Mannose-6-phosphate isomerase (MPI), Sus scrofa [A0A287BNZ5]

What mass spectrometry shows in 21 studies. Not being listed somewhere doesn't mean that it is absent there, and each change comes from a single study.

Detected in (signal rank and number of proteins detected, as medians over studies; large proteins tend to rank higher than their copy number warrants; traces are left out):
fermented sausage (Sus scrofa with Lactococcus lactis)  rank 420 of 1900 (1 study)
pituitary gland  rank 780 of 6400 (1 study)
cerebral cortex  rank 810 of 4600 (1 study)
caudate nucleus  rank 880 of 5100 (1 study)
pancreas  rank 1100 of 6500 (2 studies, 950 to 1300)
skeletal muscle  rank 830 of 3000 (1 study)
pancreatic ductal organoids  rank 1400 of 8300 (1 study)
liver  rank 1000 of 3700 (2 studies, 820 to 1200)
longissimus dorsi muscle  rank 1300 of 5100 (1 study)
artery  rank 830 of 2100 (1 study)
proximal colon  rank 1100 of 3500 (1 study)
left atrium  rank 1300 of 5200 (1 study)
sperm  rank 790 of 1800 (1 study)
right atrium  rank 1400 of 5200 (1 study)
right ventricle  rank 1400 of 5000 (1 study)
sperm  rank 820 of 1700 (1 study)
left ventricle  rank 1400 of 5000 (1 study)
heart left ventricle  rank 1400 of 3500 (1 study)
peripheral blood mononuclear cells  rank 1400 of 2800 (1 study)
duodenum  rank 1800 of 3500 (1 study)
ileum  rank 1900 of 3300 (1 study)
cecum  rank 2200 of 3500 (1 study)
lung  rank 3000 of 6100 (1 study)
endometrium  rank 2700 of 5100 (1 study)
lung  rank 2600 of 4600 (1 study)
lung lower lobe  rank 2200 of 3200 (1 study)

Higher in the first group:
longissimus dorsi muscle of large-body Lijiang pigs; 6 months vs 0 months old, large-body Lijiang pigs: 3.1-fold (n=3)
longissimus dorsi muscle of small-body Lijiang pigs; 6 months vs 0 months old, small-body Lijiang pigs: 2.7-fold (n=3)

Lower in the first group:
skeletal muscle (tibialis cranialis) of 3.5-month-old pigs; Duchenne muscular dystrophy model (DMD exon 52 deletion) vs wild type: 2-fold (n=3)